== Coiled-coil domain containing 88A (CCDC88A) in Cavia porcellus ==

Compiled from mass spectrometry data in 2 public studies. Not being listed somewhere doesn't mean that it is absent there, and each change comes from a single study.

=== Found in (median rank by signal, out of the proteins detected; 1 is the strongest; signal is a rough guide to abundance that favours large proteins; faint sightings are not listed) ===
- retina | #1700 of 6600 (1 study)
- choroid | #3200 of 6700 (1 study)
- sclera | #4000 of 6100 (1 study)

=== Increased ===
- aortic constriction plus isoproterenol heart failure vs sham control, in left ventricle free wall of guinea pig hearts: 1.4-fold (n=4)